== 3-hydroxyisobutyrate dehydrogenase, mitochondrial (Hibadh), Mus musculus [Q99L13] (entries 1 to 254 of 509) ==

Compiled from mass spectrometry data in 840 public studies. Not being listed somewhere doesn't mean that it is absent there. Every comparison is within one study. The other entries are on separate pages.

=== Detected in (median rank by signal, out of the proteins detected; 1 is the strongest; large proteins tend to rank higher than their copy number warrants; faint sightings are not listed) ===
kidney tubules: no. 160 of 6100 (2 studies, 140 to 180)
gonadal adipose tissue: no. 180 of 6400 (1 study)
Y1 cells: no. 150 of 3400 (1 study)
brown adipose tissue: no. 170 of 3800 (12 studies, middle half 150 to 220)
adipose tissue: no. 240 of 6500 (1 study)
primary hepatocytes: no. 220 of 4900 (2 studies, 160 to 280)
sperm: no. 220 of 4200 (3 studies, 140 to 360)
stomach: no. 290 of 7700 (3 studies, 130 to 1300)
orthotopic ovarian tumor: no. 100 of 930 (1 study)
gonadal white adipocytes: no. 300 of 7600 (1 study)
hepatoma cells: no. 320 of 8600 (1 study)
hepatocytes: no. 210 of 3600 (6 studies, 76 to 1000)
kidney: no. 240 of 4600 (29 studies, middle half 180 to 410)
heart infarct border zone: no. 200 of 2900 (1 study)
large intestine: no. 380 of 7300 (1 study)
kidney cortex: no. 200 of 1700 (2 studies, 140 to 270)
left ventricle: no. 340 of 4600 (7 studies, 120 to 720)
right ventricle: no. 350 of 4800 (4 studies, 300 to 700)
subcutaneous adipose tissue: no. 400 of 6200 (2 studies, 230 to 570)
visceral adipose tissue: no. 420 of 6300 (2 studies, 240 to 600)
liver: no. 350 of 4400 (98 studies, middle half 250 to 520)
heart: no. 310 of 3400 (37 studies, middle half 280 to 390)
mini-oocytes: no. 430 of 6000 (1 study)
muscle-tendon junction: no. 340 of 3400 (1 study)
olfactory bulb: no. 350 of 3600 (3 studies, 340 to 1300)
kidney (Mus musculus with Mouse kidney parvovirus): no. 270 of 2100 (1 study)
Purkinje cells: no. 320 of 2600 (1 study)
cardiomyocytes: no. 250 of 1600 (4 studies, 220 to 370)
astrocytes: no. 530 of 6800 (2 studies, 340 to 710)
subcutaneous white adipose tissue: no. 520 of 6100 (3 studies, 190 to 680)
thoracic aorta: no. 460 of 4400 (2 studies, 260 to 660)
soleus muscle: no. 420 of 3500 (8 studies, middle half 360 to 460)
thymus: no. 670 of 7800 (3 studies, 480 to 1300)
right atrium: no. 560 of 5500 (2 studies, 530 to 590)
circle of Willis: no. 480 of 4000 (1 study)
left atrium: no. 560 of 5300 (2 studies, 470 to 640)
gastric epithelial cells: no. 510 of 4400 (1 study)
heart left ventricle: no. 400 of 2500 (8 studies, middle half 300 to 580)
epididymal white adipose tissue: no. 550 of 4800 (5 studies, 350 to 1300)
intestinal epithelial cells: no. 680 of 7300 (1 study)
kidney glomerulus: no. 740 of 8800 (1 study)
pancreas: no. 560 of 4800 (4 studies, 260 to 760)
rectus femoris muscle: no. 420 of 2700 (1 study)
retina: no. 450 of 3000 (16 studies, middle half 370 to 580)
neural retina: no. 650 of 6200 (2 studies, 540 to 760)
brain endothelial cells: no. 570 of 4300 (5 studies, 400 to 1300)
skeletal muscle: no. 500 of 3200 (16 studies, middle half 400 to 630)
abscess interface (Mus musculus with Staphylococcus aureus): no. 420 of 2200 (1 study)
tendon: no. 550 of 3600 (1 study)
round spermatids: no. 740 of 6100 (2 studies, 560 to 910)
aortic root: no. 470 of 2400 (1 study)
full-grown oocytes: no. 560 of 3200 (2 studies, 440 to 680)
oocytes and preimplantation embryos: no. 500 of 2600 (1 study)
liver-recruited macrophages: no. 700 of 4600 (1 study)
suprachiasmatic nucleus: no. 400 of 1500 (1 study)
submandibular gland: no. 650 of 3900 (1 study)
oocytes: no. 470 of 2000 (8 studies, middle half 400 to 680)
frontal cortex: no. 690 of 4200 (3 studies, 510 to 1200)
aorta: no. 560 of 2800 (6 studies, 430 to 1700)
gastrocnemius muscle: no. 590 of 3100 (6 studies, 460 to 730)
lacrimal gland: no. 410 of 1500 (1 study)
cancer-associated fibroblasts: no. 800 of 5500 (1 study)
tibialis anterior muscle: no. 480 of 1900 (4 studies, 350 to 590)
extensor digitorum longus muscle: no. 640 of 3400 (2 studies, 560 to 720)
Hoxb8-derived macrophages: no. 790 of 5100 (2 studies, 670 to 900)
dorsal root ganglion: no. 980 of 7900 (3 studies, 840 to 1800)
hematopoietic progenitor cells: no. 910 of 6600 (1 study)
skeletal muscle fibers: no. 460 of 1700 (2 studies, 300 to 620)
reprogrammed hepatocytes: no. 700 of 3800 (1 study)
muscle stem cells: no. 880 of 5900 (2 studies, 550 to 1200)
cortical cultures: no. 760 of 4200 (1 study)
cone photoreceptors: no. 390 of 1100 (1 study)
lung: no. 830 of 5000 (22 studies, middle half 520 to 1200)
diaphragm: no. 920 of 6100 (1 study)
pulmonary artery smooth muscle cells: no. 560 of 2200 (1 study)
kidney abscess (Mus musculus with Staphylococcus aureus): no. 550 of 2100 (1 study)
spinal cord: no. 690 of 3300 (6 studies, 370 to 1300)
testis: no. 840 of 4800 (10 studies, middle half 540 to 1100)
cerebellum: no. 740 of 3600 (11 studies, middle half 500 to 1000)
renal proximal tubule cells: no. 560 of 2000 (1 study)
striatum: no. 860 of 4700 (11 studies, middle half 710 to 1400)
triceps brachii muscle: no. 560 of 2000 (1 study)
glomeruli: no. 1200 of 9700 (1 study)
cortex: no. 830 of 4200 (3 studies, 670 to 860)
osteoclasts: no. 750 of 3400 (1 study)
superior mesenteric artery: no. 640 of 2400 (1 study)
IMG microglial cells: no. 1200 of 7700 (2 studies, 1100 to 1200)
muscle: no. 780 of 3500 (2 studies, 650 to 910)
splenic red pulp macrophages: no. 1100 of 6400 (1 study)
macrophages: no. 990 of 5500 (2 studies, 640 to 1300)
quadriceps muscle: no. 750 of 3100 (3 studies, 630 to 890)
J774A.1 cells: no. 1000 of 5900 (1 study)
cultured microglia: no. 1100 of 7000 (1 study)
paw skin: no. 1100 of 6900 (2 studies, 680 to 1600)
Paneth cells (Mus musculus with Salmonella enterica): no. 920 of 4600 (1 study)
cortical cultures (Mus musculus with Human alphaherpesvirus 1): no. 880 of 4100 (1 study)
small intestine: no. 1100 of 6000 (2 studies, 680 to 1500)
2-cell embryo: no. 600 of 1800 (2 studies, 580 to 620)
pre-B cells: no. 760 of 3000 (2 studies, 680 to 840)
glomerulus: no. 900 of 4200 (5 studies, 270 to 1100)
rod photoreceptors: no. 460 of 1100 (1 study)
EpH4 cells: no. 600 of 1800 (1 study)
Paneth cells: no. 960 of 4600 (1 study)
sublingual gland: no. 890 of 3900 (1 study)
corpus callosum: no. 1000 of 5100 (2 studies, 890 to 1200)
morula: no. 720 of 2400 (4 studies, 390 to 1100)
germinal vesicle oocytes: no. 900 of 3800 (2 studies, 740 to 1000)
1-cell embryo: no. 660 of 2000 (2 studies, 580 to 730)
hypothalamus: no. 930 of 3900 (9 studies, middle half 620 to 1100)
middle cerebral artery: no. 490 of 1100 (1 study)
RAW264.7 cells: no. 1000 of 4900 (5 studies, 980 to 2100)
sciatic nerve: no. 1200 of 6400 (5 studies, 1100 to 1400)
back skin: no. 910 of 3600 (1 study)
pancreatic cancer cells: no. 1300 of 7100 (1 study)
urine: no. 690 of 2000 (1 study)
MII oocytes: no. 1100 of 5200 (3 studies, 700 to 1800)
Hepa 1-6 cells: no. 1200 of 6100 (2 studies, 1100 to 1300)
blastocyst: no. 1000 of 4200 (5 studies, 710 to 1600)
late 2-cell embryo: no. 1100 of 5200 (2 studies, 910 to 1400)
colon epithelium (Mus musculus with Citrobacter rodentium): no. 1300 of 6300 (1 study)
CGR8 cells: no. 1200 of 6000 (1 study)
C2C12 myotubes: no. 970 of 3700 (4 studies, 520 to 1500)
immortalized bone marrow-derived macrophages: no. 1100 of 4400 (5 studies, 690 to 1700)
8-cell embryo: no. 700 of 1900 (4 studies, 560 to 1100)
alveolar type 2 cells: no. 990 of 3700 (1 study)
cecum: no. 1100 of 4200 (1 study)
prostate: no. 910 of 3100 (2 studies, 680 to 1100)
neuroblastoma tumor: no. 1500 of 8200 (2 studies, 1200 to 1800)
Neuro-2a cells: no. 1200 of 5200 (4 studies, 830 to 2600)
LM3 cells: no. 1300 of 5800 (1 study)
small mesenteric artery: no. 550 of 1100 (1 study)
hippocampal neurons: no. 1400 of 7300 (2 studies, 1200 to 1600)
4-cell embryo: no. 700 of 1700 (4 studies, 530 to 930)
cortical GFP-negative cells: no. 1100 of 3900 (2 studies, 860 to 1300)
cortical thymic epithelial cells: no. 920 of 2900 (1 study)
brain: no. 1100 of 4400 (44 studies, middle half 870 to 1600)
hippocampus: no. 1100 of 4200 (41 studies, middle half 870 to 1400)
metaphase II oocytes: no. 690 of 1600 (1 study)
bone marrow-derived dendritic cells (Mus musculus with Murine coronavirus): no. 860 of 2600 (1 study)
GT1-7 cells: no. 1100 of 3700 (1 study)
thalamus: no. 1300 of 5200 (2 studies, 710 to 1800)
trachea: no. 630 of 1300 (1 study)
bone marrow: no. 1400 of 6200 (3 studies, 970 to 2300)
motor cortex: no. 800 of 2100 (1 study)
gonadal white adipose tissue: no. 580 of 1000 (1 study)
monocytic MDSCs: no. 770 of 1900 (1 study)
prefrontal cortex: no. 1300 of 5600 (4 studies, 1200 to 1700)
pericytes: no. 1300 of 5000 (1 study)
lymph node fibroblastic reticular cells: no. 940 of 2800 (1 study)
late 1-cell embryo: no. 1300 of 5200 (2 studies, 1100 to 1500)
ventral mesencephalon: no. 690 of 1500 (1 study)
ear dermis: no. 800 of 2000 (1 study)
ovary: no. 1500 of 6900 (2 studies, 1400 to 1600)
forebrain: no. 1300 of 4700 (2 studies, 770 to 1700)
TtT/GF cells: no. 820 of 2000 (1 study)
colon epithelial cells: no. 1300 of 4700 (5 studies, 820 to 2800)
gastruloids: no. 1300 of 5000 (1 study)
spinal cord neural stem cells: no. 1400 of 5400 (1 study)
bone marrow pro/pre-B cells: no. 1200 of 4200 (1 study)
hippocampal slice culture: no. 800 of 1800 (1 study)
distal colon: no. 1500 of 6000 (1 study)
BMA3.1A7 cells: no. 1400 of 5500 (1 study)
ventral tegmental area: no. 1100 of 3200 (1 study)
nucleus accumbens: no. 800 of 1700 (4 studies, 580 to 980)
medial prefrontal cortex: no. 960 of 2400 (1 study)
aortic arch: no. 860 of 1900 (2 studies, 680 to 1000)
back skin dermis: no. 850 of 1900 (1 study)
cerebral cortex: no. 1300 of 4800 (14 studies, middle half 1100 to 1700)
cardiac outflow tract: no. 1600 of 6200 (1 study)
medial forebrain bundle: no. 760 of 1500 (1 study)
LLC cells: no. 1500 of 5500 (1 study)
pancreatic islets: no. 1500 of 5900 (5 studies, 680 to 1700)
preCFU-E bone marrow progenitors: no. 1300 of 4400 (1 study)
primary myoblasts: no. 1400 of 5000 (2 studies, 1100 to 1800)
γδT17 cells: no. 1600 of 6100 (1 study)
bEnd.3 cells: no. 1500 of 5300 (2 studies, 1400 to 1600)
spermatocytes: no. 1700 of 7000 (1 study)
spleen: no. 1700 of 7000 (10 studies, middle half 1600 to 1800)
colon enterocytes: no. 790 of 1500 (1 study)
microglia: no. 1600 of 6000 (9 studies, middle half 1200 to 1800)
pancreatic epithelial cells: no. 1500 of 5400 (1 study)
mixed forebrain culture: no. 1200 of 3300 (1 study)
Th17 cells: no. 1400 of 4600 (2 studies, 1200 to 1600)
bone marrow-derived dendritic cells: no. 1100 of 2900 (2 studies, 900 to 1300)
BV-2 cells: no. 1600 of 6000 (5 studies, 920 to 2500)
RAW264.7 cells (Mus musculus with Streptococcus suis): no. 1100 of 2800 (1 study)
colon: no. 1300 of 3700 (10 studies, middle half 1100 to 1400)
skin fibroblasts: no. 1500 of 5400 (1 study)
E0771 cells: no. 1600 of 6000 (1 study)
fibroblasts: no. 1700 of 6400 (2 studies, 1400 to 2000)
primary neurons: no. 2000 of 9200 (1 study)
type II pneumocytes: no. 850 of 1600 (1 study)
bone marrow-derived macrophages: no. 1400 of 4300 (12 studies, middle half 1100 to 1700)
cortical neurons: no. 1600 of 5500 (7 studies, 940 to 2700)
skin: no. 1100 of 2600 (3 studies, 770 to 2100)
caudate putamen: no. 820 of 1500 (1 study)
intestine: no. 1700 of 6000 (4 studies, 1400 to 2700)
KPK cells: no. 1300 of 3700 (1 study)
kidney medullary cells: no. 1400 of 4200 (1 study)
brainstem: no. 1300 of 3300 (1 study)
pluripotent stem cells: no. 1800 of 7000 (1 study)
KP-1 cells: no. 1300 of 3600 (1 study)
activated B cells: no. 1900 of 7800 (2 studies, 1400 to 2500)
alveolar macrophages: no. 1400 of 4000 (1 study)
dentate gyrus: no. 1500 of 4700 (1 study)
pancreatic cancer organoids: no. 1600 of 5100 (1 study)
colon crypt stem cells: no. 890 of 1600 (1 study)
preosteoclasts: no. 1700 of 5600 (1 study)
colon absorptive progenitor cells: no. 910 of 1600 (1 study)
B16 cells: no. 1700 of 5600 (1 study)
proximal colon: no. 1700 of 5900 (1 study)
CD4+ T cells: no. 1900 of 7100 (7 studies, 1500 to 4400)
intestinal organoids: no. 1600 of 4600 (3 studies, 1400 to 1600)
peritoneal mast cells: no. 1600 of 4700 (1 study)
immortalized macrophages: no. 1600 of 4900 (1 study)
lung fibroblasts: no. 1900 of 7100 (1 study)
liver sinusoidal endothelial cells: no. 1900 of 6500 (1 study)
cochlea: no. 840 of 1300 (1 study)
CD8+ T cells: no. 1900 of 6600 (13 studies, middle half 1600 to 2200)
mesangial cells: no. 1400 of 3500 (1 study)
flexor digitorum brevis muscle: no. 960 of 1700 (1 study)
ML-1 cells: no. 2000 of 7000 (1 study)
preMegE bone marrow progenitors: no. 1500 of 4200 (1 study)
jejunum: no. 1800 of 5400 (3 studies, 1700 to 2300)
hippocampal CA pyramidal cell layer: no. 1500 of 3800 (1 study)
Hoxb8-derived neutrophils: no. 1500 of 3900 (1 study)
podocytes: no. 1800 of 5500 (2 studies, 1200 to 2300)
B16-F10 cells: no. 2100 of 7400 (1 study)
small intestine epithelium: no. 1600 of 4200 (2 studies, 1200 to 1900)
leukemia stem cells: no. 1900 of 6100 (2 studies, 1700 to 2100)
embryonic fibroblasts: no. 1800 of 5500 (23 studies, middle half 1200 to 2600)
mast cells: no. 2000 of 6600 (1 study)
peritoneal macrophages: no. 2000 of 6800 (1 study)
T cells: no. 1900 of 6100 (3 studies, 1700 to 2500)
Hoxb8 progenitor cells: no. 1700 of 4800 (1 study)
LSK hematopoietic stem and progenitor cells: no. 990 of 1500 (1 study)
posterior presomitic mesoderm: no. 2200 of 7400 (1 study)
embryonic stem cells: no. 1800 of 4900 (24 studies, middle half 1300 to 2400)
MIN6 cells: no. 2300 of 8300 (1 study)
spleen B cells: no. 2000 of 5900 (2 studies, 1700 to 2300)
liver endothelial cells: no. 1700 of 4100 (1 study)
NCU10K cells: no. 1600 of 3600 (1 study)
cytotoxic T cells: no. 2100 of 6600 (5 studies, 260 to 3300)
AML12 cells: no. 1700 of 4100 (3 studies, 1200 to 2200)
spermatogonia: no. 2000 of 5900 (2 studies, 1800 to 2200)
neural stem cells: no. 2100 of 6500 (2 studies, 940 to 3400)
midbrain: no. 1900 of 5100 (1 study)
dentate gyrus granule cell layer: no. 1600 of 3700 (1 study)
lung tumor: no. 1900 of 5000 (2 studies, 1600 to 2200)
anterior presomitic mesoderm: no. 2300 of 7500 (1 study)
blood progenitor cells: no. 2500 of 8300 (1 study)
calvarial osteoblasts: no. 1900 of 4800 (1 study)
B cells: no. 2200 of 6800 (2 studies, 1700 to 2800)
NIH-3T3 cells: no. 2000 of 5300 (6 studies, 1400 to 3100)